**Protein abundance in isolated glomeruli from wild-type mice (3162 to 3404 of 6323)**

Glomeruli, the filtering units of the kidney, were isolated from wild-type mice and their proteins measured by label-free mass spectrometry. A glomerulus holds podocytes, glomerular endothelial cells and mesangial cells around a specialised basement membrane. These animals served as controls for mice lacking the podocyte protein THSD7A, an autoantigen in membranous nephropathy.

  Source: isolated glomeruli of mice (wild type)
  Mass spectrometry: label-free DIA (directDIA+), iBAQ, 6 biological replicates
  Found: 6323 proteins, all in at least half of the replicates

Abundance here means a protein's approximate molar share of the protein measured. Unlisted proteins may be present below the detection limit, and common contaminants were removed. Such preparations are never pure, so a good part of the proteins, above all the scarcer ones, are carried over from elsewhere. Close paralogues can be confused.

Rootletin (Crocc): 7.7 ppm, known location: cytoplasm and cytoskeleton; Serine/threonine-protein phosphatase 2A 56 kDa regulatory subunit (Ppp2r5d): 7.7 ppm; BCAS3 microtubule associated cell migration factor (Bcas3): 7.7 ppm, known location: nucleus and cytoplasm; Aldehyde dehydrogenase family 3 member B1 (Aldh3b1): 7.7 ppm, known location: cell membrane; Phosphatidylinositol-3-phosphatase SAC1 (Sacm1l): 7.6 ppm, known location: endoplasmic reticulum and Golgi; Anaphase-promoting complex subunit CDC26 (Cdc26): 7.6 ppm, known location: nucleus; Phenazine biosynthesis-like domain-containing protein 1 (Pbld1): 7.6 ppm; Inactive C-alpha-formylglycine-generating enzyme 2 (Sumf2): 7.6 ppm, known location: endoplasmic reticulum; Inhibitor of growth protein 5 (Ing5): 7.6 ppm, known location: nucleus and chromosome; Cytoplasmic dynein 1 light intermediate chain 2 (Dync1li2): 7.6 ppm, known location: cytoplasm and cytoskeleton; Protein PBDC1 (Pbdc1): 7.6 ppm; Apolipoprotein A-V (Apoa5): 7.6 ppm, known location: secreted and early endosome; Alpha-2-HS-glycoprotein (Ahsg): 7.6 ppm, known location: secreted; Ras-related protein Rab-3B (Rab3b): 7.6 ppm, known location: cell membrane and Golgi; Rap guanine nucleotide exchange factor 2 (Rapgef2): 7.6 ppm, known location: cytoplasm and perinuclear region; Aspartate dehydrogenase domain-containing protein (Aspdh): 7.6 ppm; Ribosome production factor 2 homolog (Rpf2): 7.6 ppm, known location: nucleus and nucleolus; Structural maintenance of chromosomes flexible hinge domain-containing protein 1 (Smchd1): 7.6 ppm, known location: chromosome; DnaJ homolog subfamily C member 10 (Dnajc10): 7.6 ppm, known location: endoplasmic reticulum; Bcl-2-like protein 1 (Bcl2l1): 7.6 ppm, known location: mitochondrion and nucleus; Histone deacetylase 1 (Hdac1): 7.6 ppm, known location: nucleus; Dynein light chain Tctex-type 1 (Dynlt1): 7.6 ppm, known location: Golgi and cytoplasm; Glutathione S-transferase theta-3 (Gstt3): 7.5 ppm, known location: cytoplasm; CXXC-type zinc finger protein 1 (Cxxc1): 7.5 ppm, known location: nucleus; DNA repair protein XRCC1 (Xrcc1): 7.5 ppm, known location: nucleus and chromosome; Putative adenosylhomocysteinase 3 (Ahcyl2): 7.5 ppm, known location: cytoplasm and microsome; E3 ubiquitin-protein ligase RNF13 (Rnf13): 7.5 ppm, known location: endoplasmic reticulum and late endosome membrane.
Prolyl 4-hydroxylase subunit alpha-2 (P4ha2): 7.5 ppm, known location: endoplasmic reticulum; Exportin-1 (Xpo1): 7.5 ppm, known location: cytoplasm and nucleus; Acyl-Coenzyme A binding domain containing 4 (Acbd4): 7.5 ppm; Angiomotin-like protein 2 (Amotl2): 7.5 ppm, known location: recycling endosome and cytoplasm; Rab GTPase-binding effector protein 2 (Rabep2): 7.5 ppm, known location: cytoplasm and early endosome; Activity-dependent neuroprotector homeobox protein (Adnp): 7.5 ppm, known location: nucleus and chromosome; Crooked neck-like protein 1 (Crnkl1): 7.5 ppm, known location: nucleus; Acetyl-coenzyme A synthetase, cytoplasmic (Acss2): 7.5 ppm, known location: cytoplasm and cytosol; tRNA (guanine(26)-N(2))-dimethyltransferase (Trmt1): 7.5 ppm, known location: mitochondrion and nucleus; Lysine-specific demethylase PHF2 (Phf2): 7.5 ppm, known location: nucleus and nucleolus; Cytochrome c oxidase assembly factor 7 (Coa7): 7.5 ppm, known location: mitochondrion; Plasminogen (Plg): 7.5 ppm, known location: secreted; UDP-glucuronosyltransferase 1A7 (Ugt1a7): 7.4 ppm, known location: endoplasmic reticulum; Prolyl 3-hydroxylase 2 (P3h2): 7.4 ppm, known location: endoplasmic reticulum and sarcoplasmic reticulum; Peroxiredoxin-like 2A (Prxl2a): 7.4 ppm, known location: cytoplasm and secreted; Ankyrin repeat domain-containing protein 10 (Ankrd10): 7.4 ppm; StAR-related lipid transfer protein 8 (Stard8): 7.4 ppm, known location: cell junction and focal adhesion; Homeobox protein cut-like 1 (Cux1): 7.4 ppm, known location: nucleus; Coronin-2A (Coro2a): 7.4 ppm; Mannosyl-oligosaccharide glucosidase (Mogs): 7.4 ppm, known location: endoplasmic reticulum; TSC22 domain family protein 1 (Tsc22d1): 7.4 ppm, known location: cytoplasm and nucleus; OCIA domain-containing protein 2 (Ociad2): 7.4 ppm, known location: endosome and mitochondrion; Glutaredoxin-2, mitochondrial (Glrx2): 7.4 ppm, known location: mitochondrion and nucleus; UPF0688 protein C1orf174 homolog (Q80WR5): 7.4 ppm, known location: nucleus; D-glutamate cyclase, mitochondrial (Dglucy): 7.4 ppm, known location: mitochondrion; CTP synthase 1 (Ctps1): 7.4 ppm, known location: cytoplasm and cytosol; Interferon-stimulated 20 kDa exonuclease-like 2 (Isg20l2): 7.4 ppm, known location: nucleus and nucleolus.
Protein DDI1 homolog 1 (Ddi1): 7.4 ppm; E3 ubiquitin-protein ligase XIAP (Xiap): 7.4 ppm, known location: cytoplasm and nucleus; WD repeat and FYVE domain-containing protein 1 (Wdfy1): 7.4 ppm, known location: early endosome; Thiosulfate sulfurtransferase (Tst): 7.4 ppm, known location: mitochondrion; Aldehyde dehydrogenase family 3 member A2 (Aldh3a2): 7.4 ppm, known location: membrane and microsome membrane; RNA exonuclease 4 (Rexo4): 7.3 ppm, known location: nucleus and nucleolus; Family with sequence similarity 171, member A1 (Fam171a1): 7.3 ppm; Syntaxin-11 (Stx11): 7.3 ppm, known location: membrane and Golgi; Protein HEXIM1 (Hexim1): 7.3 ppm, known location: nucleus and cytoplasm; RanBP-type and C3HC4-type zinc finger-containing protein 1 (Rbck1): 7.3 ppm; Signal recognition particle 9 kDa protein (Srp9): 7.3 ppm, known location: cytoplasm; PDZ domain-containing protein 8 (Pdzd8): 7.3 ppm, known location: endoplasmic reticulum; Mitogen-activated protein kinase kinase kinase kinase 5 (Map4k5): 7.3 ppm, known location: cytoplasm; Arf-GAP with SH3 domain, ANK repeat and PH domain-containing protein 1 (Asap1): 7.3 ppm, known location: cytoplasm and membrane; Leucine-rich repeat and calponin homology domain-containing protein 4 (Lrch4): 7.3 ppm, known location: cell membrane; Transcription initiation factor TFIID subunit 7 (Taf7): 7.3 ppm, known location: nucleus; Protein Shroom3 (Shroom3): 7.3 ppm, known location: cell junction and adherens junction; RNA-binding protein PNO1 (Pno1): 7.3 ppm, known location: nucleus and nucleolus; Diacylglycerol kinase zeta (Dgkz): 7.3 ppm, known location: nucleus and cytoplasm; Multimerin-2 (Mmrn2): 7.3 ppm, known location: secreted and extracellular space; cGMP-inhibited 3',5'-cyclic phosphodiesterase 3A (Pde3a): 7.2 ppm, known location: membrane and cytoplasm; Adenylyltransferase and sulfurtransferase MOCS3 (Mocs3): 7.2 ppm, known location: cytoplasm and cytosol; GTPase-activating protein and VPS9 domain-containing protein 1 (Gapvd1): 7.2 ppm, known location: membrane and endosome; Coatomer subunit gamma-1 (Copg1): 7.2 ppm, known location: cytoplasm and cytosol; Transcription initiation factor TFIID subunit 10 (Taf10): 7.2 ppm, known location: nucleus; Rap guanine nucleotide exchange factor 3 (Rapgef3): 7.2 ppm, known location: cytoplasm and membrane; Serine/threonine-protein kinase 38 (Stk38): 7.2 ppm, known location: nucleus and cytoplasm.
Uridine-cytidine kinase 1 (Uck1): 7.2 ppm; Protein phosphatase 1 regulatory subunit 3F (Ppp1r3f): 7.2 ppm, known location: membrane; Nucleoporin 205 (Nup205): 7.2 ppm; Papillary Renal Cell carcinoma (Translocation-associated) (Prcc): 7.1 ppm; Serine/threonine-protein kinase MARK2 (Mark2): 7.1 ppm, known location: cell membrane and lateral cell membrane; 2',3'-cyclic-nucleotide 3'-phosphodiesterase (Cnp): 7.1 ppm, known location: membrane and melanosome; Acylcarnitine hydrolase (Ces2c): 7.1 ppm, known location: microsome and endoplasmic reticulum; YLP motif-containing protein 1 (Ylpm1): 7.1 ppm, known location: nucleus; Ubiquitin-protein ligase E3A (Ube3a): 7.1 ppm, known location: cytoplasm and nucleus; Protein KHNYN (Khnyn): 7.1 ppm; Trafficking protein particle complex subunit 13 (Trappc13): 7.1 ppm; Charged multivesicular body protein 7 (Chmp7): 7.1 ppm, known location: cytoplasm and nucleus; Granule associated Rac and RHOG effector 1 (Garre1): 7.1 ppm; UDP-glucose 6-dehydrogenase (Ugdh): 7.1 ppm; TFG protein (Tfg): 7.1 ppm; TGF-beta-activated kinase 1 and MAP3K7-binding protein 2 (Tab2): 7.1 ppm, known location: membrane and endosome membrane; Nuclear pore complex protein Nup54 (Nup54): 7.1 ppm, known location: nucleus and nuclear pore complex; Rab GTPase-activating protein 1 (Rabgap1): 7.1 ppm, known location: cytoplasm and cytosol; Breast cancer anti-estrogen resistance protein 3 homolog (Bcar3): 7.1 ppm, known location: cytoplasm and cell junction; ATP-dependent 6-phosphofructokinase, platelet type (Pfkp): 7.1 ppm, known location: cytoplasm; 26S proteasome non-ATPase regulatory subunit 13 (Psmd13): 7.1 ppm; Carboxyl-terminal PDZ ligand of neuronal nitric oxide synthase protein (Nos1ap): 7.1 ppm, known location: cell projection and filopodium; 26S proteasome non-ATPase regulatory subunit 2 (Psmd2): 7.1 ppm; Protein O-glucosyltransferase 1 (Poglut1): 7.1 ppm, known location: endoplasmic reticulum; Histamine N-methyltransferase (Hnmt): 7.1 ppm, known location: cytoplasm; Myocyte-specific enhancer factor 2D (Mef2d): 7.1 ppm, known location: nucleus; GA-binding protein alpha chain (Gabpa): 7.1 ppm, known location: nucleus.
Platelet-derived growth factor subunit B (Pdgfb): 7 ppm, known location: secreted; RAS protein activator like 2 (Rasal2): 7 ppm; Large ribosomal subunit protein uL18m (Mrpl18): 7 ppm, known location: mitochondrion; Thiamine pyrophosphokinase 1 (Tpk1): 7 ppm; CDK-activating kinase assembly factor MAT1 (Mnat1): 7 ppm, known location: nucleus; Dual specificity mitogen-activated protein kinase kinase 2 (Map2k2): 7 ppm, known location: cytoplasm and membrane; KxDL motif-containing protein 1 (Kxd1): 7 ppm, known location: lysosome; Dystrobrevin alpha (Dtna): 7 ppm, known location: cytoplasm and synapse; Cytosolic Fe-S cluster assembly factor NUBP1 (Nubp1): 7 ppm, known location: cytoplasm and nucleus; Vascular endothelial growth factor A, long form (Vegfa): 7 ppm, known location: cytoplasm and nucleus; Prosaposin (Psap): 7 ppm, known location: secreted and lysosome; Charged multivesicular body protein 1a (Chmp1a): 7 ppm, known location: cytoplasm and endosome membrane; Serine/threonine-protein kinase VRK1 (Vrk1): 7 ppm, known location: nucleus and cytoplasm; U3 small nucleolar ribonucleoprotein protein MPP10 (Mphosph10): 7 ppm, known location: nucleus and nucleolus; Cytoplasmic phosphatidylinositol transfer protein 1 (Pitpnc1): 7 ppm, known location: cytoplasm and nucleus; Exosome complex component 10 (Exosc10): 7 ppm, known location: cytoplasm and nucleus; Scinderin (Scin): 7 ppm, known location: cytoplasm and cytoskeleton; Arf-GAP with coiled-coil, ANK repeat and PH domain-containing protein 2 (Acap2): 6.9 ppm, known location: endosome membrane and cell membrane; Mitotic deacetylase associated SANT domain protein (Mideas): 6.9 ppm; Proton-transporting V-type ATPase complex assembly regulator TMEM9 (Tmem9): 6.9 ppm, known location: lysosome and late endosome membrane; Keratin, type I cytoskeletal 19 (Krt19): 6.9 ppm; Cystathionine gamma-lyase (Cth): 6.9 ppm, known location: cytoplasm; Protein S100-A6 (S100a6): 6.9 ppm, known location: nucleus and cytoplasm; Pleckstrin (Plek): 6.9 ppm; Large ribosomal subunit protein mL66 (Mrps18a): 6.9 ppm, known location: mitochondrion; Zinc finger BED domain-containing protein 3 (Zbed3): 6.9 ppm, known location: cytoplasm and membrane; 3-hydroxyacyl-CoA dehydrogenase type-2 (Hsd17b10): 6.9 ppm, known location: mitochondrion.
DDB1- and CUL4-associated factor 8 (Dcaf8): 6.9 ppm, known location: nucleus and cytoplasm; Mesoderm induction early response protein 1 (Mier1): 6.9 ppm, known location: nucleus; Cytoplasmic 60S subunit biogenesis factor ZNF622 (Znf622): 6.8 ppm, known location: cytoplasm and nucleus; U3 small nucleolar RNA-associated protein 18 homolog (Utp18): 6.8 ppm, known location: nucleus and nucleolus; Ran-binding protein 10 (Ranbp10): 6.8 ppm, known location: cytoplasm and nucleus; Signal recognition particle subunit SRP54 (Srp54): 6.8 ppm, known location: nucleus and cytoplasm; Low-density lipoprotein receptor-related protein 2 (Lrp2): 6.8 ppm, known location: apical cell membrane and endosome lumen; Volume-regulated anion channel subunit LRRC8C (Lrrc8c): 6.8 ppm, known location: cell membrane and endoplasmic reticulum; Tumor protein p63-regulated gene 1-like protein (Tprg1l): 6.8 ppm, known location: cytoplasmic vesicle and secretory vesicle; Selenocysteine-specific elongation factor (Eefsec): 6.8 ppm, known location: cytoplasm and nucleus; Procollagen C-endopeptidase enhancer 1 (Pcolce): 6.8 ppm, known location: secreted; Ubiquitin carboxyl-terminal hydrolase 15 (Usp15): 6.8 ppm, known location: cytoplasm and nucleus; Transmembrane protein 9B (Tmem9b): 6.8 ppm, known location: lysosome and early endosome membrane; Protein FAM76B (Fam76b): 6.8 ppm, known location: nucleus; Arginine-glutamic acid dipeptide repeats protein (Rere): 6.8 ppm, known location: nucleus and pml body; N(6)-adenosine-methyltransferase catalytic subunit METTL3 (Mettl3): 6.8 ppm, known location: nucleus and cytoplasm; Choline transporter-like protein 1 (Slc44a1): 6.8 ppm, known location: cell membrane and mitochondrion; COP9 signalosome complex subunit 6 (Cops6): 6.8 ppm, known location: cytoplasm and nucleus; Secretory carrier-associated membrane protein 2 (Scamp2): 6.8 ppm, known location: Golgi and recycling endosome membrane; CD2 antigen cytoplasmic tail-binding protein 2 (Cd2bp2): 6.8 ppm, known location: cytoplasm and nucleus; Major urinary protein 2 (Mup2): 6.8 ppm, known location: secreted; Dematin (Dmtn): 6.8 ppm, known location: cytoplasm and cytosol; Smad nuclear-interacting protein 1 (Snip1): 6.7 ppm, known location: nucleus; Formin-like protein 1 (Fmnl1): 6.7 ppm, known location: cytoplasm and cell membrane; Rab5 GDP/GTP exchange factor (Rabgef1): 6.7 ppm, known location: cytoplasm and early endosome; Mitochondrial import inner membrane translocase subunit Tim22 (Timm22): 6.7 ppm, known location: mitochondrion; 3-phosphoinositide-dependent protein kinase 1 (Pdpk1): 6.7 ppm, known location: cytoplasm and nucleus.
Zinc finger X-chromosomal protein (Zfx): 6.7 ppm, known location: nucleus; Cleavage stimulation factor subunit 1 (Cstf1): 6.7 ppm, known location: nucleus; UV excision repair protein RAD23 homolog B (Rad23b): 6.7 ppm, known location: nucleus and cytoplasm; FMR1-interacting protein NUFIP2 (Nufip2): 6.7 ppm, known location: nucleus and cytoplasm; LYR motif-containing protein 9 (Lyrm9): 6.7 ppm; Arf-GAP with SH3 domain, ANK repeat and PH domain-containing protein 2 (Asap2): 6.7 ppm, known location: cytoplasm and Golgi; Zinc finger protein 672 (Znf672): 6.7 ppm, known location: nucleus; ATP-dependent RNA helicase DDX54 (Ddx54): 6.7 ppm, known location: nucleus and nucleolus; Long-chain fatty acid transport protein 3 (Slc27a3): 6.7 ppm, known location: mitochondrion; Mitochondrial carnitine/acylcarnitine carrier protein (Slc25a20): 6.7 ppm, known location: mitochondrion; Insulin-like growth factor-binding protein 4 (Igfbp4): 6.7 ppm, known location: secreted; Galectin-8 (Lgals8): 6.7 ppm, known location: cytoplasmic vesicle and cytoplasm; Laminin subunit gamma-3 (Lamc3): 6.6 ppm, known location: secreted and extracellular space; Disheveled-associated activator of morphogenesis 1 (Daam1): 6.6 ppm, known location: cytoplasm and cytoskeleton; Cyclin-G-associated kinase (Gak): 6.6 ppm, known location: cytoplasm and perinuclear region; Nuclear pore complex protein Nup107 (Nup107): 6.6 ppm, known location: nucleus and nuclear pore complex; Acyl-coenzyme A synthetase ACSM3, mitochondrial (Acsm3): 6.6 ppm, known location: mitochondrion; E3 ubiquitin-protein ligase ARIH1 (Arih1): 6.6 ppm, known location: cytoplasm and nucleus; START domain-containing protein 10 (Stard10): 6.6 ppm, known location: cell projection and cilium; Protein O-mannosyl-transferase TMTC3 (Tmtc3): 6.6 ppm, known location: membrane and endoplasmic reticulum; Tenascin (Tnc): 6.6 ppm, known location: secreted and extracellular space; Nucleolar protein 4-like (Nol4l): 6.6 ppm; RWD domain-containing protein 1 (Rwdd1): 6.6 ppm; GTPase IMAP family member 9 (Gimap9): 6.6 ppm; Rab3 GTPase-activating protein catalytic subunit (Rab3gap1): 6.6 ppm, known location: cytoplasm and endoplasmic reticulum; NEDD4-like E3 ubiquitin-protein ligase WWP2 (Wwp2): 6.6 ppm, known location: nucleus; Receptor-type tyrosine-protein phosphatase delta (Ptprd): 6.6 ppm, known location: membrane.
Calmodulin-regulated spectrin-associated protein 2 (Camsap2): 6.5 ppm, known location: cytoplasm and cytoskeleton; Beta-parvin (Parvb): 6.5 ppm, known location: cell junction and focal adhesion; ATP-binding cassette sub-family F member 3 (Abcf3): 6.5 ppm; Neogenin (Neo1): 6.5 ppm, known location: cell membrane; Eukaryotic translation initiation factor 5B (Eif5b): 6.5 ppm, known location: cytoplasm; Serine protease inhibitor Kazal-type 1 (Spink1): 6.5 ppm, known location: secreted; Phosphoglucomutase-1 (Pgm1): 6.5 ppm, known location: cytoplasm; Calcium uptake protein 1, mitochondrial (Micu1): 6.5 ppm, known location: mitochondrion; Interferon-induced protein 44-like (Ifi44l): 6.5 ppm, known location: cytoplasm; Flavin-containing monooxygenase 5 (Fmo5): 6.5 ppm, known location: microsome membrane and endoplasmic reticulum; AN1-type zinc finger protein 1 (Zfand1): 6.5 ppm, known location: cytoplasm and stress granule; Golgin subfamily A member 1 (Golga1): 6.5 ppm, known location: Golgi and cytoplasmic vesicle; WD repeat-containing protein 74 (Wdr74): 6.5 ppm, known location: nucleus and nucleolus; Alpha-1-antitrypsin 1-2 (Serpina1b): 6.5 ppm, known location: secreted; Mitochondrial dynamics protein MID51 (Mief1): 6.5 ppm, known location: mitochondrion; cGMP-dependent protein kinase 1 (Prkg1): 6.5 ppm, known location: cytoplasm; Aminopeptidase B (Rnpep): 6.5 ppm, known location: secreted; Guanylate cyclase soluble subunit beta-1 (Gucy1b1): 6.5 ppm, known location: cytoplasm; N(4)-(beta-N-acetylglucosaminyl)-L-asparaginase (Aga): 6.5 ppm, known location: lysosome; Protein mono-ADP-ribosyltransferase PARP4 (Parp4): 6.5 ppm, known location: cytoplasm and nucleus; Queuosine 5'-phosphate N-glycosylase/hydrolase (QNG1): 6.5 ppm; Arginine/serine-rich coiled-coil protein 2 (Rsrc2): 6.4 ppm; Wilms tumor protein homolog (Wt1): 6.4 ppm, known location: nucleus and nucleoplasm; MyoD family inhibitor domain-containing protein (Mdfic): 6.4 ppm, known location: cytoplasm and secreted; Histocompatibility 2, Q region locus 4 (H2-Q4): 6.4 ppm; Cilia- and flagella-associated protein 36 (Cfap36): 6.4 ppm, known location: nucleus and cytoplasm; Golgi phosphoprotein 3 (Golph3): 6.4 ppm, known location: Golgi and mitochondrion.
Glycogenin-1 (Gyg1): 6.4 ppm, known location: cytoplasm and nucleus; Tumor necrosis factor receptor superfamily member 6 (Fas): 6.4 ppm, known location: cell membrane and membrane raft; NAD-dependent malic enzyme, mitochondrial (Me2): 6.4 ppm, known location: mitochondrion; Diacylglycerol kinase delta (Dgkd): 6.4 ppm, known location: cell membrane and membrane; Adhesion G protein-coupled receptor E5 (Adgre5): 6.4 ppm, known location: cell membrane and secreted; Inositol 1,4,5-trisphosphate-gated calcium channel ITPR3 (Itpr3): 6.4 ppm, known location: endoplasmic reticulum and cytoplasmic vesicle; ADP-ribosylation factor-like protein 6-interacting protein 1 (Arl6ip1): 6.4 ppm, known location: endomembrane system and endoplasmic reticulum; Centrosomal protein of 170 kDa (Cep170): 6.4 ppm, known location: cytoplasm and cytoskeleton; Ribonuclease H2 subunit B (Rnaseh2b): 6.4 ppm, known location: nucleus; POU domain, class 2, transcription factor 1 (Pou2f1): 6.4 ppm, known location: nucleus; BSD domain-containing protein 1 (Bsdc1): 6.3 ppm; Signal recognition particle subunit SRP72 (Srp72): 6.3 ppm; NAD-dependent protein deacetylase sirtuin-2 (Sirt2): 6.3 ppm, known location: nucleus and cytoplasm; cAMP-dependent protein kinase type II-beta regulatory subunit (Prkar2b): 6.3 ppm, known location: cytoplasm and cell membrane; cAMP-dependent protein kinase catalytic subunit alpha (Prkaca): 6.3 ppm, known location: cytoplasm and cell membrane; Complex I assembly factor ACAD9, mitochondrial (Acad9): 6.3 ppm, known location: mitochondrion; Mitochondrial dicarboxylate carrier (Slc25a10): 6.3 ppm, known location: mitochondrion; Iron-sulfur cluster assembly enzyme ISCU (Iscu): 6.3 ppm, known location: mitochondrion; Serine/threonine-protein kinase D2 (Prkd2): 6.3 ppm, known location: cytoplasm and cell membrane; Rho GTPase-activating protein 29 (Arhgap29): 6.3 ppm; DNA repair protein RAD50 (Rad50): 6.3 ppm, known location: nucleus and chromosome; Keratin, type II cytoskeletal 7 (Krt7): 6.3 ppm; Ephrin type-B receptor 4 (Ephb4): 6.3 ppm, known location: cell membrane; RNA-binding protein 12 (Rbm12): 6.3 ppm, known location: nucleus; Sorting nexin-17 (Snx17): 6.3 ppm, known location: cytoplasm and early endosome; Protein argonaute-1 (Ago1): 6.2 ppm, known location: cytoplasm and p-body; Stromal interaction molecule 1 (Stim1): 6.2 ppm, known location: cell membrane and endoplasmic reticulum.